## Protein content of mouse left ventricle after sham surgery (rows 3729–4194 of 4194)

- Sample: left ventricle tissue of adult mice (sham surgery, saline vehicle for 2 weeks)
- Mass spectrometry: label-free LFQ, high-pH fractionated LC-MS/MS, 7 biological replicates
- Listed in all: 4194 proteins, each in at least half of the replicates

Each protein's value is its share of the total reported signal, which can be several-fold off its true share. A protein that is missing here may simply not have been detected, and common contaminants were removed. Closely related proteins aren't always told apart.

Rank	Gene name	Description	Abundance (ppm)
3729	Ikbip	Inhibitor of nuclear factor kappa-B kinase-interacting protein	1.8
3730	Fhit	Bis(5'-adenosyl)-triphosphatase	1.8
3731	Tubg1/Tubg2	Tubulin gamma-1 chain	1.8
3732	Sulf2	Extracellular sulfatase Sulf-2	1.8
3733	Xrn1	5'-3' exoribonuclease 1	1.8
3734	Ubr1	E3 ubiquitin-protein ligase UBR1	1.8
3735	Clec10a	C-type lectin domain family 10 member A	1.8
3736	Wdr7	WD repeat-containing protein 7	1.8
3737	Grk2	Beta-adrenergic receptor kinase 1	1.8
3738	Ang	Angiogenin	1.8
3739	Golim4	Golgi integral membrane protein 4	1.8
3740	Tmem126b	Complex I assembly factor TMEM126B, mitochondrial	1.8
3741	Ripor1	Rho family-interacting cell polarization regulator 1	1.8
3742	Tgoln1/Tgoln2	Trans-Golgi network integral membrane protein 1	1.8
3743	Q5EBG8	Uncharacterized protein C1orf50 homolog	1.8
3744	Cog7	Conserved oligomeric Golgi complex subunit 7	1.8
3745	Meak7	MTOR-associated protein MEAK7	1.8
3746	Alox5	Polyunsaturated fatty acid 5-lipoxygenase	1.8
3747	Dock6	Dedicator of cytokinesis protein 6	1.8
3748	D2hgdh	D-2-hydroxyglutarate dehydrogenase, mitochondrial	1.8
3749	Fam177a1	Protein FAM177A1	1.8
3750	Naga	Alpha-N-acetylgalactosaminidase	1.8
3751	Grb10	Growth factor receptor-bound protein 10	1.8
3752	Znf638	Zinc finger protein 638	1.8
3753	Syn2	Synapsin-2	1.7
3754	Ikbkb	Inhibitor of nuclear factor kappa-B kinase subunit beta	1.7
3755	Pcsk1n	ProSAAS	1.7
3756	Gid8	Glucose-induced degradation protein 8 homolog	1.7
3757	Adcy6	Adenylate cyclase type 6	1.7
3758	Nkiras2	NF-kappa-B inhibitor-interacting Ras-like protein 2	1.7
3759	Stim1	Stromal interaction molecule 1	1.7
3760	Tsc2	Tuberin	1.7
3761	Commd2	COMM domain-containing protein 2	1.7
3762	Sirpa	Tyrosine-protein phosphatase non-receptor type substrate 1	1.7
3763	Pde4dip	Myomegalin	1.7
3764	Pex5	Peroxisomal targeting signal 1 receptor	1.7
3765	Znf428	Zinc finger protein 428	1.7
3766	Gatd1	Glutamine amidotransferase-like class 1 domain-containing protein 1	1.7
3767	Stat6	Signal transducer and transcription activator 6	1.7
3768	Abhd6	Monoacylglycerol lipase ABHD6	1.7
3769	Snx18	Sorting nexin-18	1.7
3770	Rwdd4	RWD domain-containing protein 4	1.7
3771	Pde2a	cGMP-dependent 3',5'-cyclic phosphodiesterase	1.7
3772	Cog4	Conserved oligomeric Golgi complex subunit 4	1.7
3773	Trim16	Tripartite motif-containing protein 16	1.7
3774	Necap1	Adaptin ear-binding coat-associated protein 1	1.7
3775	Fmnl1	Formin-like protein 1	1.7
3776	Ptgs1	Prostaglandin G/H synthase 1	1.7
3777	Mxra7	Matrix-remodeling-associated protein 7	1.7
3778	Oxr1	Oxidation resistance protein 1	1.7
3779	Mical1	[F-actin]-monooxygenase MICAL1	1.7
3780	Crybg3	Beta/gamma crystallin domain-containing protein 3	1.7
3781	Tdrkh	Tudor and KH domain-containing protein	1.7
3782	Pip4k2c	Phosphatidylinositol 5-phosphate 4-kinase type-2 gamma	1.7
3783	Il6st	Interleukin-6 receptor subunit beta	1.6
3784	Exoc6	Exocyst complex component 6	1.6
3785	Coq8b	Atypical kinase COQ8B, mitochondrial	1.6
3786	Usp25	Ubiquitin carboxyl-terminal hydrolase 25	1.6
3787	Ca14	Carbonic anhydrase 14	1.6
3788	Ranbp9	Ran-binding protein 9	1.6
3789	Adss2	Adenylosuccinate synthetase isozyme 2	1.6
3790	Tanc1	Protein TANC1	1.6
3791	Rbm12	RNA-binding protein 12	1.6
3792	Lrrc10	Leucine-rich repeat-containing protein 10	1.6
3793	Yes1	Tyrosine-protein kinase Yes	1.6
3794	Pla2g12a	Group XIIA secretory phospholipase A2	1.6
3795	Prph	Peripherin	1.6
3796	Inpp5d	Phosphatidylinositol 3,4,5-trisphosphate 5-phosphatase 1	1.6
3797	Lipt2	Octanoyl-[acyl-carrier-protein]:protein N-octanoyltransferase LIPT2, mitochondrial	1.6
3798	Spon1	Spondin-1	1.6
3799	Hemk2	Methyltransferase HEMK2	1.6
3800	Ythdf1	YTH domain-containing family protein 1	1.6
3801	Lmtk2	Serine/threonine-protein kinase LMTK2	1.6
3802	Hdgfl3	Hepatoma-derived growth factor-related protein 3	1.6
3803	Bax	Apoptosis regulator BAX	1.6
3804	Vwf	von Willebrand factor	1.6
3805	Exosc6	Exosome complex component MTR3	1.6
3806	Trub2	Pseudouridylate synthase TRUB2, mitochondrial	1.6
3807	Vma22	Vacuolar ATPase assembly protein VMA22	1.6
3808	Dnajc1	DnaJ homolog subfamily C member 1	1.6
3809	Fhod1	FH1/FH2 domain-containing protein 1	1.6
3810	Chmp7	Charged multivesicular body protein 7	1.6
3811	Nck2	Cytoplasmic protein NCK2	1.6
3812	Wdr47	WD repeat-containing protein 47	1.6
3813	Cbfb	Core-binding factor subunit beta	1.6
3814	Erlec1	Endoplasmic reticulum lectin 1	1.6
3815	Wwc2	Protein WWC2	1.5
3816	Dab2ip	Disabled homolog 2-interacting protein	1.5
3817	Thbs4	Thrombospondin-4	1.5
3818	Cstf2t	Cleavage stimulation factor subunit 2 tau variant	1.5
3819	Ngrn	Neugrin	1.5
3820	Arfrp1	ADP-ribosylation factor-related protein 1	1.5
3821	P01800	Ig heavy chain V-III region T957	1.5
3822	Kcnq1	Potassium voltage-gated channel subfamily KQT member 1	1.5
3823	Npc1	NPC intracellular cholesterol transporter 1	1.5
3824	Arfgef1	Brefeldin A-inhibited guanine nucleotide-exchange protein 1	1.5
3825	Nxf1	Nuclear RNA export factor 1	1.5
3826	Get4	Golgi to ER traffic protein 4 homolog	1.5
3827	Dnajc4	DnaJ homolog subfamily C member 4	1.5
3828	Washc1	WASH complex subunit 1	1.5
3829	Ppih	Peptidyl-prolyl cis-trans isomerase H	1.5
3830	Tnpo3	Transportin-3	1.5
3831	Alox12	Polyunsaturated fatty acid lipoxygenase ALOX12	1.5
3832	Elp4	Elongator complex protein 4	1.5
3833	Gfpt1	Glutamine--fructose-6-phosphate aminotransferase [isomerizing] 1	1.5
3834	Tubb4a	Tubulin beta-4A chain	1.5
3835	Pus1	Pseudouridylate synthase 1 homolog	1.5
3836	Ssr1	Translocon-associated protein subunit alpha	1.5
3837	Ergic3	Endoplasmic reticulum-Golgi intermediate compartment protein 3	1.5
3838	Mrc2	C-type mannose receptor 2	1.5
3839	Myadm	Myeloid-associated differentiation marker	1.5
3840	Pitpnc1	Cytoplasmic phosphatidylinositol transfer protein 1	1.5
3841	Phkg1	Phosphorylase b kinase gamma catalytic chain, skeletal muscle/heart isoform	1.5
3842	Tmem41b	Transmembrane protein 41B	1.5
3843	Cep170	Centrosomal protein of 170 kDa	1.5
3844	H6pd	GDH/6PGL endoplasmic bifunctional protein	1.5
3845	Mta1	Metastasis-associated protein MTA1	1.5
3846	Smarca4	SWI/SNF-related matrix-associated actin-dependent regulator of chromatin subfamily A member 4	1.5
3847	Nop58	Nucleolar protein 58	1.5
3848	Mblac2	Acyl-coenzyme A thioesterase MBLAC2	1.5
3849	Arf5	ADP-ribosylation factor 5	1.4
3850	Ociad2	OCIA domain-containing protein 2	1.4
3851	Rbm17	Splicing factor 45	1.4
3852	Bpnt2	Golgi-resident adenosine 3',5'-bisphosphate 3'-phosphatase	1.4
3853	Ddx28	Probable ATP-dependent RNA helicase DDX28	1.4
3854	Dmac2	Distal membrane-arm assembly complex protein 2	1.4
3855	Snupn	Snurportin-1	1.4
3856	Trafd1	TRAF-type zinc finger domain-containing protein 1	1.4
3857	Lyrm1	LYR motif-containing protein 1	1.4
3858	Cbx1	Chromobox protein homolog 1	1.4
3859	Ccdc91	Coiled-coil domain-containing protein 91	1.4
3860	Eepd1	Endonuclease/exonuclease/phosphatase family domain-containing protein 1	1.4
3861	Me2	NAD-dependent malic enzyme, mitochondrial	1.4
3862	Ube4a	Ubiquitin conjugation factor E4 A	1.4
3863	Lrrfip2	Leucine-rich repeat flightless-interacting protein 2	1.4
3864	Hpdl	4-hydroxyphenylpyruvate dioxygenase-like protein	1.4
3865	Popdc2	Popeye domain-containing protein 2	1.4
3866	Bin2	Bridging integrator 2	1.4
3867	Pex3	Peroxisomal biogenesis factor 3	1.4
3868	Fry	Protein furry homolog	1.4
3869	Lgals3bp	Galectin-3-binding protein	1.4
3870	Tia1	Cytotoxic granule associated RNA binding protein TIA1	1.4
3871	Sdf2l1	Stromal cell-derived factor 2-like protein 1	1.4
3872	Larp4b	La-related protein 4B	1.4
3873	Oard1	ADP-ribose glycohydrolase OARD1	1.4
3874	Vps37a	Vacuolar protein sorting-associated protein 37A	1.4
3875	Jchain	Immunoglobulin J chain	1.4
3876	Dpm1	Dolichol-phosphate mannosyltransferase subunit 1	1.4
3877	Cherp	Calcium homeostasis endoplasmic reticulum protein	1.4
3878	Stard10	START domain-containing protein 10	1.4
3879	Map4k5	Mitogen-activated protein kinase kinase kinase kinase 5	1.4
3880	Mcrip1	Mapk-regulated corepressor-interacting protein 1	1.4
3881	Jam2	Junctional adhesion molecule B	1.4
3882	Npl	N-acetylneuraminate lyase	1.4
3883	Cggbp1	CGG triplet repeat-binding protein 1	1.4
3884	Ghitm	Growth hormone-inducible transmembrane protein	1.3
3885	Selenom	Selenoprotein M	1.3
3886	Rchy1	RING finger and CHY zinc finger domain-containing protein 1	1.3
3887	Fbxl20	F-box/LRR-repeat protein 20	1.3
3888	Fip1l1	Pre-mRNA 3'-end-processing factor FIP1	1.3
3889	Prpf31	U4/U6 small nuclear ribonucleoprotein Prp31	1.3
3890	Cemip2	Cell surface hyaluronidase	1.3
3891	Pycr2	Pyrroline-5-carboxylate reductase 2	1.3
3892	Pdcl	Phosducin-like protein	1.3
3893	Pltp	Phospholipid transfer protein	1.3
3894	Tbl1xr1	F-box-like/WD repeat-containing protein TBL1XR1	1.3
3895	Amfr	E3 ubiquitin-protein ligase AMFR	1.3
3896	Ifit1	Antiviral innate immune response effector IFIT1	1.3
3897	Slc4a3	Anion exchange protein 3	1.3
3898	Add2	Beta-adducin	1.3
3899	Plxna1	Plexin-A1	1.3
3900	Vps51	Vacuolar protein sorting-associated protein 51 homolog	1.3
3901	C2	Complement C2	1.3
3902	Bud31	Protein BUD31 homolog	1.3
3903	Scn4b	Sodium channel regulatory subunit beta-4	1.3
3904	Gpsm3	G-protein-signaling modulator 3	1.3
3905	Ube2g2	Ubiquitin-conjugating enzyme E2 G2	1.3
3906	Trappc12	Trafficking protein particle complex subunit 12	1.3
3907	Heatr3	HEAT repeat-containing protein 3	1.3
3908	Hif1an	Hypoxia-inducible factor 1-alpha inhibitor	1.3
3909	Tubgcp2	Gamma-tubulin complex component 2	1.3
3910	F13b	Coagulation factor XIII B chain	1.3
3911	Ccdc50	Coiled-coil domain-containing protein 50	1.3
3912	Cyp27a1	Sterol 26-hydroxylase, mitochondrial	1.3
3913	Thoc2	THO complex subunit 2	1.3
3914	Arap1	Arf-GAP with Rho-GAP domain, ANK repeat and PH domain-containing protein 1	1.2
3915	Irak1	Interleukin-1 receptor-associated kinase 1	1.2
3916	Otud7b	OTU domain-containing protein 7B	1.2
3917	Snrpe	Small nuclear ribonucleoprotein E	1.2
3918	Snw1	SNW domain-containing protein 1	1.2
3919	Tfeb	Transcription factor EB	1.2
3920	Apbb2	Amyloid beta precursor protein binding family B member 2	1.2
3921	Aasdhppt	L-aminoadipate-semialdehyde dehydrogenase-phosphopantetheinyl transferase	1.2
3922	Mocs2	Molybdopterin synthase sulfur carrier subunit	1.2
3923	Snx17	Sorting nexin-17	1.2
3924	Pank1	Pantothenate kinase 1	1.2
3925	Shoc2	Leucine-rich repeat protein SHOC-2	1.2
3926	Mink1	Misshapen-like kinase 1	1.2
3927	Znf512	Zinc finger protein 512	1.2
3928	Fkbp9	Peptidyl-prolyl cis-trans isomerase FKBP9	1.2
3929	Sbk2	Serine/threonine-protein kinase SBK2	1.2
3930	Idi1	Isopentenyl-diphosphate Delta-isomerase 1	1.2
3931	Coa8	Cytochrome c oxidase assembly factor 8	1.2
3932	Dpyd	Dihydropyrimidine dehydrogenase [NADP(+)]	1.2
3933	Pnpla2	Patatin-like phospholipase domain-containing protein 2	1.2
3934	Alpl	Alkaline phosphatase, tissue-nonspecific isozyme	1.2
3935	Jmjd7	Bifunctional peptidase and (3S)-lysyl hydroxylase Jmjd7	1.2
3936	Shc1	SHC-transforming protein 1	1.2
3937	Arhgap5	Rho GTPase-activating protein 5	1.2
3938	Vps53	Vacuolar protein sorting-associated protein 53 homolog	1.2
3939	Arhgap12	Rho GTPase-activating protein 12	1.2
3940	Cetn2	Centrin-2	1.2
3941	Itgb2	Integrin beta-2	1.2
3942	Clip2	CAP-Gly domain-containing linker protein 2	1.2
3943	Scyl2	SCY1-like protein 2	1.2
3944	Homer3	Homer protein homolog 3	1.2
3945	Rbp7	Retinoid-binding protein 7	1.2
3946	Cog1	Conserved oligomeric Golgi complex subunit 1	1.2
3947	Aldh16a1	Aldehyde dehydrogenase family 16 member A1	1.2
3948	Hgfac	Hepatocyte growth factor activator serine protease	1.2
3949	Gulp1	PTB domain-containing engulfment adapter protein 1	1.2
3950	Ssr4	Translocon-associated protein subunit delta	1.2
3951	Svip	Small VCP/p97-interacting protein	1.2
3952	Copz2	Coatomer subunit zeta-2	1.2
3953	Irs1	Insulin receptor substrate 1	1.2
3954	Sf3b4	Splicing factor 3B subunit 4	1.1
3955	Ppm1j	Protein phosphatase 1J	1.1
3956	Ghdc	GH3 domain-containing protein	1.1
3957	Gde1	Glycerophosphodiester phosphodiesterase 1	1.1
3958	Rangrf	Ran guanine nucleotide release factor	1.1
3959	Rrm1	Ribonucleoside-diphosphate reductase large subunit	1.1
3960	Agap3	Arf-GAP with GTPase, ANK repeat and PH domain-containing protein 3	1.1
3961	Vti1a	Vesicle transport through interaction with t-SNAREs homolog 1A	1.1
3962	Macroh2a1	Core histone macro-H2A.1	1.1
3963	Gngt2	Guanine nucleotide-binding protein G(I)/G(S)/G(O) subunit gamma-T2	1.1
3964	Sfr1	Swi5-dependent recombination DNA repair protein 1 homolog	1.1
3965	Rapgef2	Rap guanine nucleotide exchange factor 2	1.1
3966	Dgat2	Diacylglycerol O-acyltransferase 2	1.1
3967	Asb14	Ankyrin repeat and SOCS box protein 14	1.1
3968	Ric8a	Chaperone Ric-8A	1.1
3969	Rnf31	E3 ubiquitin-protein ligase RNF31	1.1
3970	Inpp4b	Type II inositol 3,4-bisphosphate 4-phosphatase	1.1
3971	Sart1	U4/U6.U5 tri-snRNP-associated protein 1	1.1
3972	Spp2	Secreted phosphoprotein 24	1.1
3973	Sympk	Symplekin	1.1
3974	Timm17b	Mitochondrial import inner membrane translocase subunit Tim17-B	1.1
3975	Cpe	Carboxypeptidase E	1.1
3976	Cuedc2	CUE domain-containing protein 2	1.1
3977	Rbsn	Rabenosyn-5	1.1
3978	Psmg2	Proteasome assembly chaperone 2	1.1
3979	Glb1	Beta-galactosidase	1.1
3980	Phactr4	Phosphatase and actin regulator 4	1.1
3981	Rab31	Ras-related protein Rab-31	1.1
3982	Tomm40l	Mitochondrial import receptor subunit TOM40B	1.1
3983	Itga9	Integrin alpha-9	1.1
3984	Dnm1	Dynamin-1	1
3985	Pex1	Peroxisomal ATPase PEX1	1
3986	Parp14	Protein mono-ADP-ribosyltransferase PARP14	1
3987	Tle5	TLE family member 5	1
3988	Maged1	Melanoma-associated antigen D1	1
3989	Rbmx	RNA-binding motif protein, X chromosome	1
3990	Mthfd2l	Bifunctional methylenetetrahydrofolate dehydrogenase/cyclohydrolase 2, mitochondrial	1
3991	Smap	Small acidic protein	1
3992	Ubxn2a	UBX domain-containing protein 2A	1
3993	Zc3h4	Zinc finger CCCH domain-containing protein 4	1
3994	Tcf25	Ribosome quality control complex subunit TCF25	1
3995	Immp2l	Mitochondrial inner membrane protease subunit 2	1
3996	Th	Tyrosine 3-monooxygenase	1
3997	Lmod3	Leiomodin-3	1
3998	Pacs2	Phosphofurin acidic cluster sorting protein 2	1
3999	Ctdp1	RNA polymerase II subunit A C-terminal domain phosphatase	1
4000	Dlgap4	Disks large-associated protein 4	1
4001	Mbd2	Methyl-CpG-binding domain protein 2	1
4002	Rnf207	RING finger protein 207	1
4003	Senp8	Sentrin-specific protease 8	1
4004	Scaf8	SR-related and CTD-associated factor 8	1
4005	Surf4	Surfeit locus protein 4	1
4006	Fyttd1	UAP56-interacting factor	1
4007	Mvk	Mevalonate kinase	1
4008	Ptdss1	Phosphatidylserine synthase 1	0.99
4009	Sumo3	Small ubiquitin-related modifier 3	0.99
4010	Nedd1	Protein NEDD1	0.99
4011	Ppp2r5b	Serine/threonine-protein phosphatase 2A 56 kDa regulatory subunit beta isoform	0.99
4012	Col4a1	Collagen alpha-1(IV) chain	0.99
4013	Znf622	Cytoplasmic 60S subunit biogenesis factor ZNF622	0.98
4014	Cd82	CD82 antigen	0.98
4015	Poglut2	Protein O-glucosyltransferase 2	0.97
4016	Vezt	Vezatin	0.97
4017	Jpt2	Jupiter microtubule associated homolog 2	0.96
4018	Tmub1	Transmembrane and ubiquitin-like domain-containing protein 1	0.96
4019	Dnajc9	DnaJ homolog subfamily C member 9	0.96
4020	Ppm1l	Protein phosphatase 1L	0.96
4021	Mvb12b	Multivesicular body subunit 12B	0.96
4022	Src	Proto-oncogene tyrosine-protein kinase Src	0.96
4023	Gucy1b1	Guanylate cyclase soluble subunit beta-1	0.96
4024	Igf2bp2	Insulin-like growth factor 2 mRNA-binding protein 2	0.96
4025	Ylpm1	YLP motif-containing protein 1	0.95
4026	Myef2	Myelin expression factor 2	0.95
4027	Taok3	Serine/threonine-protein kinase TAO3	0.94
4028	Gp1ba	Platelet glycoprotein Ib alpha chain	0.94
4029	Smtnl2	Smoothelin-like protein 2	0.94
4030	Wipf1	WAS/WASL-interacting protein family member 1	0.94
4031	Slc25a15	Mitochondrial ornithine transporter 1	0.94
4032	Adcy9	Adenylate cyclase type 9	0.93
4033	Nfic	Nuclear factor 1 C-type	0.93
4034	Prelid2	PRELI domain-containing protein 2	0.92
4035	Nhlrc1	E3 ubiquitin-protein ligase NHLRC1	0.92
4036	Acbd5	Acyl-CoA-binding domain-containing protein 5	0.92
4037	Asap1	Arf-GAP with SH3 domain, ANK repeat and PH domain-containing protein 1	0.92
4038	Rgl3	Ral guanine nucleotide dissociation stimulator-like 3	0.92
4039	Plekha2	Pleckstrin homology domain-containing family A member 2	0.92
4040	Ca3	Carbonic anhydrase 3	0.91
4041	Proz	Vitamin K-dependent protein Z	0.91
4042	P3h1	Prolyl 3-hydroxylase 1	0.9
4043	Mndal	Myeloid cell nuclear differentiation antigen-like protein	0.9
4044	Cnot10	CCR4-NOT transcription complex subunit 10	0.9
4045	Rbks	Ribokinase	0.9
4046	Fuom	Fucose mutarotase	0.89
4047	Rbm26	RNA-binding protein 26	0.89
4048	Hsbp1	Heat shock factor-binding protein 1	0.89
4049	Prmt3	Protein arginine N-methyltransferase 3	0.89
4050	Sts	Steryl-sulfatase	0.89
4051	Exosc1	Exosome complex component CSL4	0.89
4052	Tor1b	Torsin-1B	0.89
4053	Dennd4b	DENN domain-containing protein 4B	0.89
4054	Plrg1	Pleiotropic regulator 1	0.88
4055	Unc45a	Protein unc-45 homolog A	0.88
4056	Bcas2	Pre-mRNA-splicing factor SPF27	0.88
4057	Plpp7	Inactive phospholipid phosphatase 7	0.87
4058	Tubb3	Tubulin beta-3 chain	0.87
4059	Ggcx	Vitamin K-dependent gamma-carboxylase	0.87
4060	Enpp3	Ectonucleotide pyrophosphatase/phosphodiesterase family member 3	0.87
4061	Plcb1	1-phosphatidylinositol 4,5-bisphosphate phosphodiesterase beta-1	0.87
4062	Epn3	Epsin-3	0.87
4063	Pgpep1	Pyroglutamyl-peptidase 1	0.86
4064	Pdia5	Protein disulfide-isomerase A5	0.86
4065	Ppp4r2	Serine/threonine-protein phosphatase 4 regulatory subunit 2	0.86
4066	Pctp	Phosphatidylcholine transfer protein	0.86
4067	Zzef1	Zinc finger ZZ-type and EF-hand domain-containing protein 1	0.85
4068	Trim65	E3 ubiquitin-protein ligase TRIM65	0.85
4069	Cdc123	Translation initiation factor eIF2 assembly protein	0.85
4070	Cpeb3	Cytoplasmic polyadenylation element-binding protein 3	0.85
4071	Mms19	MMS19 nucleotide excision repair protein homolog	0.84
4072	Tbc1d24	TBC1 domain family member 24	0.84
4073	Sptlc1	Serine palmitoyltransferase 1	0.84
4074	Son	Protein SON	0.84
4075	Lsm1	U6 snRNA-associated Sm-like protein LSm1	0.84
4076	Mnat1	CDK-activating kinase assembly factor MAT1	0.83
4077	Frmd5	FERM domain-containing protein 5	0.83
4078	Pcm1	Pericentriolar material 1 protein	0.82
4079	Gsdmd	Gasdermin-D	0.82
4080	Mtmr3	Phosphatidylinositol-3,5-bisphosphate 3-phosphatase MTMR3	0.82
4081	Letmd1	LETM1 domain-containing protein 1	0.82
4082	Slc9a1	Sodium/hydrogen exchanger 1	0.82
4083	Tex2	Testis-expressed protein 2	0.81
4084	Prrc2b	Protein PRRC2B	0.81
4085	Map1a	Microtubule-associated protein 1A	0.81
4086	Rcan1	Calcipressin-1	0.81
4087	Ggh	Gamma-glutamyl hydrolase	0.8
4088	Scarf1	Scavenger receptor class F member 1	0.8
4089	Bcas3	BCAS3 microtubule associated cell migration factor	0.79
4090	Lgals3	Galectin-3	0.79
4091	Ddx50	ATP-dependent RNA helicase DDX50	0.79
4092	Armh3	Armadillo-like helical domain-containing protein 3	0.79
4093	Pqbp1	Polyglutamine-binding protein 1	0.79
4094	Ass1	Argininosuccinate synthase	0.79
4095	Pigt	GPI-anchor transamidase component PIGT	0.78
4096	Rbms1	RNA-binding motif, single-stranded-interacting protein 1	0.78
4097	Lcat	Phosphatidylcholine-sterol acyltransferase	0.78
4098	Osbpl3	Oxysterol-binding protein-related protein 3	0.77
4099	Hacd3	Very-long-chain (3R)-3-hydroxyacyl-CoA dehydratase 3	0.76
4100	Alkbh5	RNA demethylase ALKBH5	0.76
4101	Tjap1	Tight junction-associated protein 1	0.76
4102	Card19	Caspase recruitment domain-containing protein 19	0.75
4103	Chac2	Putative glutathione-specific gamma-glutamylcyclotransferase 2	0.75
4104	Sardh	Sarcosine dehydrogenase, mitochondrial	0.75
4105	Ddx39a	ATP-dependent RNA helicase DDX39A	0.75
4106	Rab28	Ras-related protein Rab-28	0.74
4107	Lyve1	Lymphatic vessel endothelial hyaluronic acid receptor 1	0.74
4108	Cc2d1a	Coiled-coil and C2 domain-containing protein 1A	0.74
4109	Igfbp4	Insulin-like growth factor-binding protein 4	0.73
4110	Narf	Nuclear prelamin A recognition factor	0.73
4111	Alg13	UDP-N-acetylglucosamine transferase subunit ALG13	0.73
4112	Tsen34	tRNA-splicing endonuclease subunit Sen34	0.72
4113	Ufsp1	Ufm1-specific protease 1	0.72
4114	Cfap36	Cilia- and flagella-associated protein 36	0.72
4115	Camk2a	Calcium/calmodulin-dependent protein kinase type II subunit alpha	0.72
4116	Bad	Bcl2-associated agonist of cell death	0.72
4117	Sp3	Transcription factor Sp3	0.72
4118	Dvl3	Segment polarity protein dishevelled homolog DVL-3	0.71
4119	Klhdc4	Kelch domain-containing protein 4	0.7
4120	Amdhd2	N-acetylglucosamine-6-phosphate deacetylase	0.7
4121	Cpsf1	Cleavage and polyadenylation specificity factor subunit 1	0.7
4122	Rab4b	Ras-related protein Rab-4B	0.7
4123	Tp53rkb	EKC/KEOPS complex subunit Tp53rkb	0.69
4124	Ptpn6	Tyrosine-protein phosphatase non-receptor type 6	0.69
4125	C1s1/C1s2	Complement C1s-1 subcomponent	0.69
4126	Ccdc69	Coiled-coil domain-containing protein 69	0.69
4127	Cstf3	Cleavage stimulation factor subunit 3	0.68
4128	Dapk3	Death-associated protein kinase 3	0.68
4129	Cox11	Cytochrome c oxidase assembly protein COX11, mitochondrial	0.68
4130	Mef2a/Mef2c	Myocyte-specific enhancer factor 2A	0.67
4131	Med29	Mediator of RNA polymerase II transcription subunit 29	0.67
4132	Csnk1d	Casein kinase I isoform delta	0.67
4133	Ptrh1	Probable peptidyl-tRNA hydrolase	0.67
4134	Itfg2	KICSTOR complex protein ITFG2	0.66
4135	Ube2h	Ubiquitin-conjugating enzyme E2 H	0.66
4136	Rmc1	Regulator of MON1-CCZ1 complex	0.66
4137	Tm9sf3	Transmembrane 9 superfamily member 3	0.65
4138	Smcr8	Guanine nucleotide exchange protein SMCR8	0.65
4139	Ralgapa1	Ral GTPase-activating protein subunit alpha-1	0.65
4140	Tut7	Terminal uridylyltransferase 7	0.64
4141	Scarb1	Scavenger receptor class B member 1	0.64
4142	Gas7	Growth arrest-specific protein 7	0.64
4143	Mtfmt	Methionyl-tRNA formyltransferase, mitochondrial	0.64
4144	Arhgap26	Rho GTPase-activating protein 26	0.64
4145	Rgs6	Regulator of G-protein signaling 6	0.63
4146	Thg1l	Probable tRNA(His) guanylyltransferase	0.63
4147	Rps6kb1	Ribosomal protein S6 kinase beta-1	0.63
4148	Smad5	Mothers against decapentaplegic homolog 5	0.62
4149	Rtf1	RNA polymerase-associated protein RTF1 homolog	0.62
4150	Bltp2	Bridge-like lipid transfer protein family member 2	0.61
4151	Epm2a	Laforin	0.61
4152	Pdss2	All trans-polyprenyl-diphosphate synthase PDSS2	0.61
4153	Znf598	E3 ubiquitin-protein ligase ZNF598	0.6
4154	Rbm15	RNA-binding protein 15	0.6
4155	Rbm10	RNA-binding protein 10	0.58
4156	Foxk1	Forkhead box protein K1	0.58
4157	Spast	Spastin	0.58
4158	P33monox	Putative monooxygenase p33MONOX	0.58
4159	Fnbp1l	Formin-binding protein 1-like	0.58
4160	Smoc2	SPARC-related modular calcium-binding protein 2	0.58
4161	Abhd4	(Lyso)-N-acylphosphatidylethanolamine lipase	0.57
4162	Phaf1	Phagosome assembly factor 1	0.57
4163	Mtmr1	Phosphatidylinositol-3-phosphate phosphatase MTMR1	0.56
4164	Wdr12	Ribosome biogenesis protein WDR12	0.56
4165	Agtpbp1	Cytosolic carboxypeptidase 1	0.56
4166	Gpam	Glycerol-3-phosphate acyltransferase 1, mitochondrial	0.56
4167	Slc25a32	Solute carrier family 25 member 32	0.55
4168	Adgrl2	Adhesion G protein-coupled receptor L2	0.55
4169	Gcc1	GRIP and coiled-coil domain-containing protein 1	0.55
4170	Zfand2b	AN1-type zinc finger protein 2B	0.55
4171	Nckipsd	NCK-interacting protein with SH3 domain	0.55
4172	Tbx20	T-box transcription factor TBX20	0.53
4173	Angptl2	Angiopoietin-related protein 2	0.53
4174	Osgepl1	tRNA N6-adenosine threonylcarbamoyltransferase, mitochondrial	0.53
4175	Ctss	Cathepsin S	0.53
4176	Polr2l	DNA-directed RNA polymerases I, II, and III subunit RPABC5	0.51
4177	Brd4	Bromodomain-containing protein 4	0.5
4178	Pofut1	GDP-fucose protein O-fucosyltransferase 1	0.5
4179	Glipr2	Golgi-associated plant pathogenesis-related protein 1	0.5
4180	Nop10	H/ACA ribonucleoprotein complex subunit 3	0.49
4181	Mrtfb	Myocardin-related transcription factor B	0.49
4182	Gabpa	GA-binding protein alpha chain	0.48
4183	Rgcc	Regulator of cell cycle RGCC	0.47
4184	Rpl22l1	Ribosomal protein eL22-like 1	0.47
4185	Clip4	CAP-Gly domain-containing linker protein 4	0.46
4186	Pole3	DNA polymerase epsilon subunit 3	0.45
4187	Dock7	Dedicator of cytokinesis protein 7	0.45
4188	Sp1	Transcription factor Sp1	0.44
4189	Ipo9	Importin-9	0.43
4190	Ulk1	Serine/threonine-protein kinase ULK1	0.42
4191	Mark3/Mark1	MAP/microtubule affinity-regulating kinase 3	0.41
4192	Tmem245	Transmembrane protein 245	0.4
4193	Nmnat1	Nicotinamide/nicotinic acid mononucleotide adenylyltransferase 1	0.36
4194	Eogt	EGF domain-specific O-linked N-acetylglucosamine transferase	0.35